**NP_001231616.1 – 60S ribosomal protein L36 in Sus scrofa**

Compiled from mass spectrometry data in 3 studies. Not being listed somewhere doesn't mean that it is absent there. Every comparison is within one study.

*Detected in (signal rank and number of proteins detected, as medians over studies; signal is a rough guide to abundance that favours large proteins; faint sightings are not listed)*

- muscle satellite cells  no. 240 of 2700 (1 study)
- skeletal muscle (upper arm)  no. 540 of 1600 (1 study)
- skeletal muscle  no. 630 of 1800 (2 studies, 620 to 630)
- skeletal muscle (thigh)  no. 780 of 1700 (1 study)
- triceps brachii muscle  no. 600 of 950 (1 study)
- heart  no. 840 of 1700 (1 study)